# Bacillus subtilis 5'-methylthioadenosine/S-adenosylhomocysteine nucleosidase (mtnN)

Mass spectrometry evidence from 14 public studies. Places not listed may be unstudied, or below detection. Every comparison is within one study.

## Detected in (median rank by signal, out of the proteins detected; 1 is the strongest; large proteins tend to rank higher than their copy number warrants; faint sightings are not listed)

- pellicle biofilm; #390 of 2500 (1 study)
- cultured cells; #390 of 1600 (9 studies, middle half 320 to 440)
- spores and germinating cells; #460 of 1500 (1 study)
- spores; #550 of 1500 (2 studies, 490 to 610)

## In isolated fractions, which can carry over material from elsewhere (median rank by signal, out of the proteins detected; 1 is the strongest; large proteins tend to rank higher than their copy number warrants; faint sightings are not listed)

- cultured cells, soluble fraction; #250 of 1700 (1 study)

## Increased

- cytosolic fraction of Bacillus subtilis 168 carrying pRAG3::isaA grown in LB medium | subtilin-induced IsaA production (2 h) vs non-induced | quantified only in IsaA induced (n=3)
- Bacillus subtilis PY79 cells with clean deletion of rsbRA-rsbS and all other stressosome components vs Bacillus subtilis PY79 wild-type cells | stressosome component deletion vs wild type, untreated | 1.6× (n=3)
- Bacillus subtilis PY79 cells with stop codons in rsbRA and rsbS and deletion of other stressosome components vs Bacillus subtilis PY79 wild-type cells | rsbRA and rsbS stop codons with other stressosome component deletions vs wild type, untreated | 1.5× (n=3)